shmt (Serine hydroxymethyltransferase) in Chlamydomonas reinhardtii

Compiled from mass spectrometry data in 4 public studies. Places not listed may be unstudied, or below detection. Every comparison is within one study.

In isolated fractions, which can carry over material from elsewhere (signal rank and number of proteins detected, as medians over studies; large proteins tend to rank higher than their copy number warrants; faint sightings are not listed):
  cultured cells, mitochondria	no. 39 of 600 (1 study)
  cultured cells, membranes	no. 96 of 1800 (1 study)
  cultured cells, thylakoids	no. 220 of 2200 (1 study)
  cultured cells, extracellular vesicles	no. 210 of 1400 (1 study)